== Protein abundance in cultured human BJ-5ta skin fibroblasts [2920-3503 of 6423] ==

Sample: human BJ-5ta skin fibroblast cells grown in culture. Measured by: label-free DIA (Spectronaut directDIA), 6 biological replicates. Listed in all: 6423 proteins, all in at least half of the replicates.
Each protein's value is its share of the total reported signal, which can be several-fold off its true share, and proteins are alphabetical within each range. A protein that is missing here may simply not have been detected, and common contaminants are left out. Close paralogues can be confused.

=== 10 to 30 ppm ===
AAGAB (Alpha- and gamma-adaptin-binding protein p34); AATF (Protein AATF); ABLIM3 (Actin-binding LIM protein 3); ABR (Active breakpoint cluster region-related protein); ACADSB (Short/branched chain specific acyl-CoA dehydrogenase, mitochondrial); ACSL1 (Long-chain-fatty-acid--CoA ligase 1); ACSS2 (Acetyl-coenzyme A synthetase, cytoplasmic); ACYP1 (Acylphosphatase-1); ADAMTS1 (A disintegrin and metalloproteinase with thrombospondin motifs 1); ADPGK (ADP-dependent glucokinase); AFG2B (ATPase family gene 2 protein homolog B); AIDA (Axin interactor, dorsalization-associated protein); AKAP17A (A-kinase anchor protein 17A); AKAP8 (A-kinase anchor protein 8); AKAP9 (A-kinase anchor protein 9); ALDH4A1 (Delta-1-pyrroline-5-carboxylate dehydrogenase, mitochondrial); ALDH6A1 (Methylmalonate-semialdehyde/malonate-semialdehyde dehydrogenase [acylating], mitochondrial); ALG1 (Chitobiosyldiphosphodolichol beta-mannosyltransferase); ALG5 (Dolichyl-phosphate beta-glucosyltransferase); ANAPC7 (Anaphase-promoting complex subunit 7); ANKMY2 (Ankyrin repeat and MYND domain-containing protein 2); ANO10 (Anoctamin-10); ANO6 (Anoctamin-6); AP1S1 (AP-1 complex subunit sigma-1A); APBA1 (Amyloid-beta A4 precursor protein-binding family A member 1); APPL1 (DCC-interacting protein 13-alpha); AQR (RNA helicase aquarius); ARAP1 (Arf-GAP with Rho-GAP domain, ANK repeat and PH domain-containing protein 1).
ARGLU1 (Arginine and glutamate-rich protein 1); ARHGEF10 (Rho guanine nucleotide exchange factor 10); ARHGEF6 (Rho guanine nucleotide exchange factor 6); ARL6IP4 (ADP-ribosylation factor-like protein 6-interacting protein 4); ARL8B (ADP-ribosylation factor-like protein 8B); ARMC6 (Armadillo repeat-containing protein 6); ASCC1 (Activating signal cointegrator 1 complex subunit 1); ASH2L (Set1/Ash2 histone methyltransferase complex subunit ASH2); ATAD1 (Outer mitochondrial transmembrane helix translocase); ATAD2 (ATPase family AAA domain-containing protein 2); ATG4B (Cysteine protease ATG4B); ATG5 (Autophagy protein 5); ATP1B1 (Sodium/potassium-transporting ATPase subunit beta-1); ATP6AP1 (V-type proton ATPase subunit S1); ATP6V1D (V-type proton ATPase subunit D); AUP1 (Lipid droplet-regulating VLDL assembly factor AUP1); AVEN (Cell death regulator Aven); BCAR3 (Breast cancer anti-estrogen resistance protein 3); BCKDHA (2-oxoisovalerate dehydrogenase subunit alpha, mitochondrial); BDH2 (Dehydrogenase/reductase SDR family member 6); BIN3 (Bridging integrator 3); BRD2 (Bromodomain-containing protein 2); BROX (BRO1 domain-containing protein BROX); C19orf25 (UPF0449 protein C19orf25); C1orf198 (Uncharacterized protein C1orf198); C8orf33 (UPF0488 protein C8orf33); CAMK1 (Calcium/calmodulin-dependent protein kinase type 1); CASP4 (Caspase-4).
CASP7 (Caspase-7); CBS (Cystathionine beta-synthase); CC2D1B (Coiled-coil and C2 domain-containing protein 1B); CCDC12 (Coiled-coil domain-containing protein 12); CCDC25 (Coiled-coil domain-containing protein 25); CCDC86 (Coiled-coil domain-containing protein 86); CCDC88A (Girdin); CCNK (Cyclin-K); CD276 (CD276 antigen); CD55 (Complement decay-accelerating factor); CDC27 (Cell division cycle protein 27 homolog); CDC34 (Ubiquitin-conjugating enzyme E2 R1); CDC40 (Pre-mRNA-processing factor 17); CDC42EP3 (Cdc42 effector protein 3); CDH11 (Cadherin-11); CDK4 (Cyclin-dependent kinase 4); CDK5 (Cyclin-dependent kinase 5); CENPB (Major centromere autoantigen B); CERCAM (Inactive glycosyltransferase 25 family member 3); CFDP1 (Craniofacial development protein 1); CHAF1B (Chromatin assembly factor 1 subunit B); CHID1 (Chitinase domain-containing protein 1); CHLSN (Protein cholesin); CHMP1B (Charged multivesicular body protein 1b); CIAO2B (Cytosolic iron-sulfur assembly component 2B); CLCN7 (H(+)/Cl(-) exchange transporter 7); CLPB (Mitochondrial disaggregase); CNOT2 (CCR4-NOT transcription complex subunit 2).
CNOT9 (CCR4-NOT transcription complex subunit 9); CNPY3 (Protein canopy homolog 3); CNPY4 (Protein canopy homolog 4); COA3 (Cytochrome c oxidase assembly factor 3 homolog, mitochondrial); COA4 (Cytochrome c oxidase assembly factor 4 homolog, mitochondrial); COL11A1 (Collagen alpha-1(XI) chain); COL2A1 (Collagen alpha-1(II) chain); COMMD5 (COMM domain-containing protein 5); COMMD6 (COMM domain-containing protein 6); COMMD8 (COMM domain-containing protein 8); COMMD9 (COMM domain-containing protein 9); COX20 (Cytochrome c oxidase assembly protein COX20, mitochondrial); CPSF4 (Cleavage and polyadenylation specificity factor subunit 4); CRAT (Carnitine O-acetyltransferase); CRYL1 (Lambda-crystallin homolog); CRYZL1 (Quinone oxidoreductase-like protein 1); CSTF2T (Cleavage stimulation factor subunit 2 tau variant); CUX1 (Homeobox protein cut-like 1); CWC15 (Spliceosome-associated protein CWC15 homolog); CYB5R2 (NADH-cytochrome b5 reductase 2); CYBRD1 (Plasma membrane ascorbate-dependent reductase CYBRD1); DAP (Death-associated protein 1); DAPK3 (Death-associated protein kinase 3); DAXX (Death domain-associated protein 6); DCAF8 (DDB1- and CUL4-associated factor 8); DCLK2 (Serine/threonine-protein kinase DCLK2); DCP1A (mRNA-decapping enzyme 1A); DCTN5 (Dynactin subunit 5).
DCTPP1 (dCTP pyrophosphatase 1); DDRGK1 (DDRGK domain-containing protein 1); DDX10 (Probable ATP-dependent RNA helicase DDX10); DDX41 (Probable ATP-dependent RNA helicase DDX41); DECR2 (Peroxisomal 2,4-dienoyl-CoA reductase [(3E)-enoyl-CoA-producing]); DENND10 (DENN domain-containing protein 10); DERA (Deoxyribose-phosphate aldolase); DHPS (Deoxyhypusine synthase); DHX8 (ATP-dependent RNA helicase DHX8); DIAPH3 (Protein diaphanous homolog 3); DKK3 (Dickkopf-related protein 3); DLC1 (Rho GTPase-activating protein 7); DLG1 (Disks large homolog 1); DLG5 (Disks large homolog 5); DNAJC11 (DnaJ homolog subfamily C member 11); DNASE2 (Deoxyribonuclease-2-alpha); DOCK1 (Dedicator of cytokinesis protein 1); DPP7 (Dipeptidyl peptidase 2); DPY30 (Protein dpy-30 homolog); DTD1 (D-aminoacyl-tRNA deacylase 1); EED (Polycomb protein EED); EEFSEC (Selenocysteine-specific elongation factor); EIF2D (Eukaryotic translation initiation factor 2D); EIF4E2 (Eukaryotic translation initiation factor 4E type 2); EIPR1 (EARP and GARP complex-interacting protein 1); EMC7 (Endoplasmic reticulum membrane protein complex subunit 7); EMG1 (Ribosomal RNA small subunit methyltransferase NEP1); EML1 (Echinoderm microtubule-associated protein-like 1).
ENOPH1 (Enolase-phosphatase E1); ENSP00000349856.4; ENSP00000430858.2; ENSP00000442962.1; ENSP00000460885.1; ENSP00000478310.2; ENSP00000485517.1; ENSP00000493661.1; ENSP00000497886.1; EPG5 (Ectopic P granules protein 5 homolog); ERCC6L (DNA excision repair protein ERCC-6-like); ERGIC3 (Endoplasmic reticulum-Golgi intermediate compartment protein 3); ESF1 (ESF1 homolog); ETFDH (Electron transfer flavoprotein-ubiquinone oxidoreductase, mitochondrial); EXOSC3 (Exosome complex component RRP40); F3 (Tissue factor); FABP5 (Fatty acid-binding protein 5); FAHD1 (Oxaloacetate tautomerase FAHD1, mitochondrial); FAM107B (Protein FAM107B); FAM111A (Serine protease FAM111A); FAM177A1 (Protein FAM177A1); FAM91A1 (Protein FAM91A1); FAS (Tumor necrosis factor receptor superfamily member 6); FBXL18 (F-box/LRR-repeat protein 18); FBXO30 (F-box only protein 30); FBXO7 (F-box only protein 7); FCHO2 (F-BAR domain only protein 2); FDFT1 (Squalene synthase).
FECH (Ferrochelatase, mitochondrial); FLYWCH2 (FLYWCH family member 2); FOCAD (Focadhesin); FOSL1 (Fos-related antigen 1); FRG1 (Protein FRG1); FTL (Ferritin light chain); FZD2 (Frizzled-2); GALNT5 (Polypeptide N-acetylgalactosaminyltransferase 5); GALNT6 (Polypeptide N-acetylgalactosaminyltransferase 6); GCLC (Glutamate--cysteine ligase catalytic subunit); GEMIN4 (Gem-associated protein 4); GID8 (Glucose-induced degradation protein 8 homolog); GINS1 (DNA replication complex GINS protein PSF1); GIT1 (ARF GTPase-activating protein GIT1); GLMN (Glomulin); GLRX5 (Glutaredoxin-related protein 5, mitochondrial); GLYR1 (Cytokine-like nuclear factor N-PAC); GM2A (Ganglioside GM2 activator); GMDS (GDP-mannose 4,6 dehydratase); GNAQ (Guanine nucleotide-binding protein G(q) subunit alpha); GNB4 (Guanine nucleotide-binding protein subunit beta-4); GNPDA2 (Glucosamine-6-phosphate deaminase 2); GOLPH3 (Golgi phosphoprotein 3); GOLPH3L (Golgi phosphoprotein 3-like); GOSR2 (Golgi SNAP receptor complex member 2); GPHN (Gephyrin); GPN1 (GPN-loop GTPase 1); GPX4 (Phospholipid hydroperoxide glutathione peroxidase GPX4).
GSK3B (Glycogen synthase kinase-3 beta); GTF2E1 (General transcription factor IIE subunit 1); GTF2F2 (General transcription factor IIF subunit 2); GULP1 (PTB domain-containing engulfment adapter protein 1); HAUS6 (HAUS augmin-like complex subunit 6); HDHD2 (Haloacid dehalogenase-like hydrolase domain-containing protein 2); HEATR3 (HEAT repeat-containing protein 3); HEXIM1 (Protein HEXIM1); HIBCH (3-hydroxyisobutyryl-CoA hydrolase, mitochondrial); HIF1AN (Hypoxia-inducible factor 1-alpha inhibitor); HMOX1 (Heme oxygenase 1); HPF1 (Histone PARylation factor 1); HS1BP3 (HCLS1-binding protein 3); HSPA13 (Heat shock 70 kDa protein 13); HSPA1B/HSPA1A (Heat shock 70 kDa protein 1B); HSPA1L (Heat shock 70 kDa protein 1-like); HSPB6 (Heat shock protein beta-6); HTATSF1 (17S U2 SnRNP complex component HTATSF1); HTRA1 (Serine protease HTRA1); ID1 (DNA-binding protein inhibitor ID-1); IDH3G (Isocitrate dehydrogenase [NAD] subunit gamma, mitochondrial); IDI1 (Isopentenyl-diphosphate Delta-isomerase 1); IFIT1 (Antiviral innate immune response effector IFIT1); IFT27 (Intraflagellar transport protein 27 homolog); IKBKB (Inhibitor of nuclear factor kappa-B kinase subunit beta); IMP3 (U3 small nucleolar ribonucleoprotein protein IMP3); INPP1 (Inositol polyphosphate 1-phosphatase); INTS6 (Integrator complex subunit 6).
IRF2BP2 (Interferon regulatory factor 2-binding protein 2); ISCA2 (Iron-sulfur cluster assembly 2 homolog, mitochondrial); ISOC2 (Isochorismatase domain-containing protein 2); ITSN1 (Intersectin-1); JAK1 (Tyrosine-protein kinase JAK1); JMJD6 (Bifunctional arginine demethylase and lysyl-hydroxylase JMJD6); JUNB (Transcription factor JunB); JUND (Transcription factor JunD); KATNAL1 (Katanin p60 ATPase-containing subunit A-like 1); KDM3B (Lysine-specific demethylase 3B); KEAP1 (Kelch-like ECH-associated protein 1); KHDRBS3 (KH domain-containing, RNA-binding, signal transduction-associated protein 3); KIF15 (Kinesin-like protein KIF15); KIFC1 (Kinesin-like protein KIFC1); KLHL22 (Kelch-like protein 22); KRAS (GTPase KRas); LANCL2 (LanC-like protein 2); LCMT1 (Leucine carboxyl methyltransferase 1); LDLR (Low-density lipoprotein receptor); LEMD3 (Inner nuclear membrane protein Man1); LLPH (Protein LLP homolog); LONP2 (Lon protease homolog 2, peroxisomal); LOXL3 (Lysyl oxidase homolog 3); LRCH3 (DISP complex protein LRCH3); LRRC8C (Volume-regulated anion channel subunit LRRC8C); LRSAM1 (E3 ubiquitin-protein ligase LRSAM1); LSM14A (Protein LSM14 homolog A); LTV1 (Protein LTV1 homolog).
LUM (Lumican); LYAR (Cell growth-regulating nucleolar protein); MAGT1 (Dolichyl-diphosphooligosaccharide--protein glycosyltransferase subunit MAGT1); MAK16 (Protein MAK16 homolog); MAN2B2 (Epididymis-specific alpha-mannosidase); MAP1LC3A (Microtubule-associated protein 1 light chain 3 alpha); MAP1LC3B/MAP1LC3B2 (Microtubule-associated protein 1 light chain 3 beta); MAPK8 (Mitogen-activated protein kinase 8); MAPKAPK2 (MAP kinase-activated protein kinase 2); MB21D2 (Nucleotidyltransferase MB21D2); MBD2 (Methyl-CpG-binding domain protein 2); MEPCE (7SK snRNA methylphosphate capping enzyme); MFAP1 (Microfibrillar-associated protein 1); MFF (Mitochondrial fission factor); MFGE8 (Lactadherin); MFN1 (Mitofusin-1); MFN2 (Mitofusin-2); MGMT (Methylated-DNA--protein-cysteine methyltransferase); MICALL1 (MICAL-like protein 1); MIEN1 (Migration and invasion enhancer 1); MINPP1 (Multiple inositol polyphosphate phosphatase 1); MIX23 (Protein MIX23); MKLN1 (Muskelin); MLF2 (Myeloid leukemia factor 2); MMUT (Methylmalonyl-CoA mutase, mitochondrial); MPZL1 (Myelin protein zero-like protein 1); MRM3 (rRNA methyltransferase 3, mitochondrial); MRPL11 (Large ribosomal subunit protein uL11m).
MRPL13 (Large ribosomal subunit protein uL13m); MRPL16 (Large ribosomal subunit protein uL16m); MRPL19 (Large ribosomal subunit protein bL19m); MRPL21 (Large ribosomal subunit protein bL21m); MRPL22 (Large ribosomal subunit protein uL22m); MRPL3 (Large ribosomal subunit protein uL3m); MRPL37 (Large ribosomal subunit protein mL37); MRPL44 (Large ribosomal subunit protein mL44); MRPL46 (Large ribosomal subunit protein mL46); MRPL49 (Large ribosomal subunit protein mL49); MRPL9 (Large ribosomal subunit protein bL9m); MRPS23 (Small ribosomal subunit protein mS23); MRPS31 (Small ribosomal subunit protein mS31); MRPS35 (Small ribosomal subunit protein mS35); MRPS5 (Small ribosomal subunit protein uS5m); MRRF (Ribosome-recycling factor, mitochondrial); MRTFA (Myocardin-related transcription factor A); MSTO1 (Protein misato homolog 1); MVD (Diphosphomevalonate decarboxylase); MYADM (Myeloid-associated differentiation marker); MYL6B (Myosin light chain 6B); NAA20 (N-alpha-acetyltransferase 20); NAGA (Alpha-N-acetylgalactosaminidase); NAGLU (Alpha-N-acetylglucosaminidase); NBN (Nibrin); NCBP2 (Nuclear cap-binding protein subunit 2); NCBP3 (Nuclear cap-binding protein subunit 3); NCKIPSD (NCK-interacting protein with SH3 domain).
NCOR1 (Nuclear receptor corepressor 1); NDUFA12 (NADH dehydrogenase [ubiquinone] 1 alpha subcomplex subunit 12); NDUFA2 (NADH dehydrogenase [ubiquinone] 1 alpha subcomplex subunit 2); NDUFAF2 (NADH dehydrogenase [ubiquinone] 1 alpha subcomplex assembly factor 2); NDUFB1 (NADH dehydrogenase [ubiquinone] 1 beta subcomplex subunit 1); NDUFB3 (NADH dehydrogenase [ubiquinone] 1 beta subcomplex subunit 3); NDUFB4 (NADH dehydrogenase [ubiquinone] 1 beta subcomplex subunit 4); NDUFB6 (NADH dehydrogenase [ubiquinone] 1 beta subcomplex subunit 6); NDUFS6 (NADH dehydrogenase [ubiquinone] iron-sulfur protein 6, mitochondrial); NECAP1 (Adaptin ear-binding coat-associated protein 1); NECTIN2 (Nectin-2); NELFE (Negative elongation factor E); NF1 (Neurofibromin); NFIC (Nuclear factor 1 C-type); NFIX (Nuclear factor 1 X-type); NFYC (Nuclear transcription factor Y subunit gamma); NIP7 (60S ribosome subunit biogenesis protein NIP7 homolog); NIPBL (Nipped-B-like protein); NIPSNAP1 (Protein NipSnap homolog 1); NIPSNAP3A (Protein NipSnap homolog 3A); NME4 (Nucleoside diphosphate kinase, mitochondrial); NME7 (Nucleoside diphosphate kinase homolog 7); NMI (N-myc-interactor); NOC3L (Nucleolar complex protein 3 homolog); NOC4L (Nucleolar complex protein 4 homolog); NOL11 (Nucleolar protein 11); NOL3 (Nucleolar protein 3); NOL9 (Polynucleotide 5'-hydroxyl-kinase NOL9).
NOP10 (H/ACA ribonucleoprotein complex subunit 3); NOP14 (Nucleolar protein 14); NOP9 (Nucleolar protein 9); NR2F2 (COUP transcription factor 2); NSUN5 (28S rRNA (cytosine-C(5))-methyltransferase); NT5C (5'(3')-deoxyribonucleotidase, cytosolic type); NUDT9 (ADP-ribose pyrophosphatase, mitochondrial); NUF2 (Kinetochore protein Nuf2); OAS3 (2'-5'-oligoadenylate synthase 3); OBSL1 (Obscurin-like protein 1); OCRL (Inositol polyphosphate 5-phosphatase OCRL); OGFOD1 (Prolyl 3-hydroxylase OGFOD1); OSBPL11 (Oxysterol-binding protein-related protein 11); OSGEP (tRNA N6-adenosine threonylcarbamoyltransferase); OTUD4 (OTU domain-containing protein 4); OVCA2 (Esterase OVCA2); PACSIN3 (Protein kinase C and casein kinase substrate in neurons protein 3); PAK4 (Serine/threonine-protein kinase PAK 4); PALS1 (Protein PALS1); PARP14 (Protein mono-ADP-ribosyltransferase PARP14); PARVB (Beta-parvin); PBRM1 (Protein polybromo-1); PBXIP1 (Pre-B-cell leukemia transcription factor-interacting protein 1); PDK1 ([Pyruvate dehydrogenase (acetyl-transferring)] kinase isozyme 1, mitochondrial); PEX14 (Peroxisomal membrane protein PEX14); PEX19 (Peroxisomal biogenesis factor 19); PFDN4 (Prefoldin subunit 4); PHF6 (PHD finger protein 6).
PIEZO1 (Piezo-type mechanosensitive ion channel component 1); PIGK (GPI-anchor transamidase); PIGS (GPI-anchor transamidase component PIGS); PIN4 (Peptidyl-prolyl cis-trans isomerase NIMA-interacting 4); PIP5K1A (Phosphatidylinositol 4-phosphate 5-kinase type-1 alpha); PKD2 (Polycystin-2); PLEKHO2 (Pleckstrin homology domain-containing family O member 2); PMM1 (Phosphomannomutase 1); PNO1 (RNA-binding protein PNO1); PNPLA6 (Patatin-like phospholipase domain-containing protein 6); POFUT2 (GDP-fucose protein O-fucosyltransferase 2); POLA2 (DNA polymerase alpha subunit B); POLE3 (DNA polymerase epsilon subunit 3); POLR1D (DNA-directed RNA polymerases I and III subunit RPAC2); POLR2D (DNA-directed RNA polymerase II subunit RPB4); POP4 (Ribonuclease P protein subunit p29); PPIG (Peptidyl-prolyl cis-trans isomerase G); PPIP5K2 (Inositol hexakisphosphate and diphosphoinositol-pentakisphosphate kinase 2); PPM1B (Protein phosphatase 1B); PPP1R10 (Serine/threonine-protein phosphatase 1 regulatory subunit 10); PPP1R8 (Nuclear inhibitor of protein phosphatase 1); PPP3R1 (Calcineurin subunit B type 1); PREPL (Prolyl endopeptidase-like); PRKACB (cAMP-dependent protein kinase catalytic subunit beta); PRKCI (Protein kinase C iota type); PRKD1 (Serine/threonine-protein kinase D1); PRKG1 (cGMP-dependent protein kinase 1); PRMT3 (Protein arginine N-methyltransferase 3).
PROCR (Endothelial protein C receptor); PRPF38A (Pre-mRNA-splicing factor 38A); PRRX1 (Paired mesoderm homeobox protein 1); PSME3IP1 (PSME3-interacting protein); PTGES2 (Prostaglandin E synthase 2); PTP4A2 (Protein tyrosine phosphatase type IVA 2); PTPN13 (Tyrosine-protein phosphatase non-receptor type 13); PTPN14 (Tyrosine-protein phosphatase non-receptor type 14); PTPRK (Receptor-type tyrosine-protein phosphatase kappa); PTRH2 (Peptidyl-tRNA hydrolase 2, mitochondrial); PUS1 (Pseudouridylate synthase 1 homolog); PVR (Poliovirus receptor); QRICH1 (Transcriptional regulator QRICH1); QTRT1 (Queuine tRNA-ribosyltransferase catalytic subunit 1); RAB22A (Ras-related protein Rab-22A); RAB5B (Ras-related protein Rab-5B); RABEPK (Rab9 effector protein with kelch motifs); RABL3 (Rab-like protein 3); RAC2 (Ras-related C3 botulinum toxin substrate 2); RAF1 (RAF proto-oncogene serine/threonine-protein kinase); RALGPS2 (Ras-specific guanine nucleotide-releasing factor RalGPS2); RANBP6 (Ran-binding protein 6); RAP2B (Ras-related protein Rap-2b); RAPH1 (Ras-associated and pleckstrin homology domains-containing protein 1); RASA3 (Ras GTPase-activating protein 3); RBBP9 (Serine hydrolase RBBP9); RBM12B (RNA-binding protein 12B); RBM15 (RNA-binding protein 15).
RBM6 (RNA-binding protein 6); RBM7 (RNA-binding protein 7); RDH14 (Retinol dehydrogenase 14); RER1 (Protein RER1); RFC1 (Replication factor C subunit 1); RHOT2 (Mitochondrial Rho GTPase 2); RIF1 (Telomere-associated protein RIF1); RILPL1 (RILP-like protein 1); RING1 (E3 ubiquitin-protein ligase RING1); RIOK2 (Serine/threonine-protein kinase RIO2); RMDN3 (Regulator of microtubule dynamics protein 3); RNF126 (E3 ubiquitin-protein ligase RNF126); RNF2 (E3 ubiquitin-protein ligase RING2); RNF214 (RING finger protein 214); RP2 (Protein XRP2); RPF1 (Ribosome production factor 1); RPF2 (Ribosome production factor 2 homolog); RPL37 (Large ribosomal subunit protein eL37); RPP30 (Ribonuclease P protein subunit p30); RPRD2 (Regulation of nuclear pre-mRNA domain-containing protein 2); RPS6KA4 (Ribosomal protein S6 kinase alpha-4); RRAGA (Ras-related GTP-binding protein A); RRP8 (Ribosomal RNA-processing protein 8); RTF2 (Replication termination factor 2); SASH1 (SAM and SH3 domain-containing protein 1); SCAMP1 (Secretory carrier-associated membrane protein 1); SCFD2 (Sec1 family domain-containing protein 2); SCOC (Short coiled-coil protein).
SCYL2 (SCY1-like protein 2); SDF2 (Stromal cell-derived factor 2); SDF2L1 (Stromal cell-derived factor 2-like protein 1); SEC14L2 (SEC14-like protein 2); SEL1L (Protein sel-1 homolog 1); SELENOM (Selenoprotein M); SERF2 (Small EDRK-rich factor 2); SGSH (N-sulphoglucosamine sulphohydrolase); SGTB (Small glutamine-rich tetratricopeptide repeat-containing protein beta); SH3PXD2B (SH3 and PX domain-containing protein 2B); SIL1 (Nucleotide exchange factor SIL1); SIN3A (Paired amphipathic helix protein Sin3a); SIPA1 (Signal-induced proliferation-associated protein 1); SIPA1L1 (Signal-induced proliferation-associated 1-like protein 1); SLC12A2 (Solute carrier family 12 member 2); SLC25A22 (Mitochondrial glutamate carrier 1); SLC2A1 (Solute carrier family 2, facilitated glucose transporter member 1); SLC38A2 (Sodium-coupled neutral amino acid symporter 2); SMAP2 (Stromal membrane-associated protein 2); SMARCD1 (SWI/SNF-related matrix-associated actin-dependent regulator of chromatin subfamily D member 1); SMYD5 (Protein-lysine N-trimethyltransferase SMYD5); SNAPIN (SNARE-associated protein Snapin); SNX4 (Sorting nexin-4); SPAG5 (Sperm-associated antigen 5); SPC25 (Kinetochore protein Spc25); SPDL1 (Protein Spindly); SPHK1 (Sphingosine kinase 1); SPIN1 (Spindlin-1).
SPRYD4 (SPRY domain-containing protein 4); SPRYD7 (SPRY domain-containing protein 7); SRC (Proto-oncogene tyrosine-protein kinase Src); SRSF4 (Serine/arginine-rich splicing factor 4); SSH3 (Protein phosphatase Slingshot homolog 3); SSR3 (Translocon-associated protein subunit gamma); STAG1 (Cohesin subunit SA-1); STAG2 (Cohesin subunit SA-2); STIM1 (Stromal interaction molecule 1); STING1 (Stimulator of interferon genes protein); STK39 (STE20/SPS1-related proline-alanine-rich protein kinase); STX4 (Syntaxin-4); STX5 (Syntaxin-5); STXBP5 (Syntaxin-binding protein 5); SYNJ2 (Synaptojanin-2); SZRD1 (SUZ RNA-binding domain-containing); TACC3 (Transforming acidic coiled-coil-containing protein 3); TAOK1 (Serine/threonine-protein kinase TAO1); TAPBP (Tapasin); TASOR (Protein TASOR); TBC1D23 (TBC1 domain family member 23); TBC1D9B (TBC1 domain family member 9B); TBRG4 (FAST kinase domain-containing protein 4); TCEAL4 (Transcription elongation factor A protein-like 4); TCP11L1 (T-complex protein 11-like protein 1); TEAD1 (Transcriptional enhancer factor TEF-1); TELO2 (Telomere length regulation protein TEL2 homolog); TEX10 (Testis-expressed protein 10).
TEX264 (Testis-expressed protein 264); TFAM (Transcription factor A, mitochondrial); TFCP2 (Alpha-globin transcription factor CP2); THOC1 (THO complex subunit 1); THOC3 (THO complex subunit 3); THOC6 (THO complex subunit 6); THTPA (Thiamine-triphosphatase); THUMPD3 (tRNA (guanine(6)-N(2))-methyltransferase THUMP3); THYN1 (Thymocyte nuclear protein 1); TIGAR (Fructose-2,6-bisphosphatase TIGAR); TIMM8B (Mitochondrial import inner membrane translocase subunit Tim8 B); TIMP1 (Metalloproteinase inhibitor 1); TJAP1 (Tight junction-associated protein 1); TMED4 (Transmembrane emp24 domain-containing protein 4); TMEM106B (Transmembrane protein 106B); TMEM87A (Transmembrane protein 87A); TMTC3 (Protein O-mannosyl-transferase TMTC3); TNFRSF11B (Tumor necrosis factor receptor superfamily member 11B); TOMM6 (Mitochondrial import receptor subunit TOM6 homolog); TOX4 (TOX high mobility group box family member 4); TP53BP2 (Apoptosis-stimulating of p53 protein 2); TPX2 (Targeting protein for Xklp2); TRIM26 (Tripartite motif-containing protein 26); TRIM32 (E3 ubiquitin-protein ligase TRIM32); TRNT1 (CCA tRNA nucleotidyltransferase 1, mitochondrial); TRRAP (Transformation/transcription domain-associated protein); TSC22D2 (TSC22 domain family protein 2); TSC22D4 (TSC22 domain family protein 4).
TSFM (Elongation factor Ts, mitochondrial); TSSC4 (U5 small nuclear ribonucleoprotein TSSC4); TTC27 (Tetratricopeptide repeat protein 27); TTC9C (Tetratricopeptide repeat protein 9C); TUBB8 (Tubulin beta-8 chain); TWSG1 (Twisted gastrulation protein homolog 1); TXLNG (Gamma-taxilin); UBASH3B (Ubiquitin-associated and SH3 domain-containing protein B); UBE2A (Ubiquitin-conjugating enzyme E2 A); UBE2C (Ubiquitin-conjugating enzyme E2 C); UBE2R2 (Ubiquitin-conjugating enzyme E2 R2); UBE2T (Ubiquitin-conjugating enzyme E2 T); UBXN6 (UBX domain-containing protein 6); UEVLD (Ubiquitin-conjugating enzyme E2 variant 3); UHRF2 (E3 ubiquitin-protein ligase UHRF2); UNC119B (Protein unc-119 homolog B); UQCRQ (Cytochrome b-c1 complex subunit 8); URGCP (Up-regulator of cell proliferation); USP4 (Ubiquitin carboxyl-terminal hydrolase 4); VCPIP1 (Deubiquitinating protein VCPIP1); VPS26B (Vacuolar protein sorting-associated protein 26B); VPS26C (Vacuolar protein sorting-associated protein 26C); VPS33B (Vacuolar protein sorting-associated protein 33B); VPS36 (Vacuolar protein-sorting-associated protein 36); VPS45 (Vacuolar protein sorting-associated protein 45); VPS53 (Vacuolar protein sorting-associated protein 53 homolog); VRK1 (Serine/threonine-protein kinase VRK1); VTI1B (Vesicle transport through interaction with t-SNAREs homolog 1B).
WAPL (Wings apart-like protein homolog); WASHC1 (WASH complex subunit 1); WDR11 (WD repeat-containing protein 11); WDR13 (WD repeat-containing protein 13); WDR33 (pre-mRNA 3' end processing protein WDR33); WDR4 (tRNA (guanine-N(7)-)-methyltransferase non-catalytic subunit WDR4); WDR46 (WD repeat-containing protein 46); WDR75 (WD repeat-containing protein 75); WFS1 (Wolframin); WNK1 (Serine/threonine-protein kinase WNK1); WTAP (Pre-mRNA-splicing regulator WTAP); XRCC4 (DNA repair protein XRCC4); YIF1B (Protein YIF1B); YME1L1 (ATP-dependent zinc metalloprotease YME1L1); YY1 (Transcriptional repressor protein YY1); ZC2HC1A (Zinc finger C2HC domain-containing protein 1A); ZC3H7A (Zinc finger CCCH domain-containing protein 7A); ZFPL1 (Zinc finger protein-like 1); ZMYND8 (MYND-type zinc finger-containing chromatin reader ZMYND8); ZNF428 (Zinc finger protein 428); ZNF579 (Zinc finger protein 579); ZNF622 (Cytoplasmic 60S subunit biogenesis factor ZNF622); ZNF638 (Zinc finger protein 638); ZZEF1 (Zinc finger ZZ-type and EF-hand domain-containing protein 1).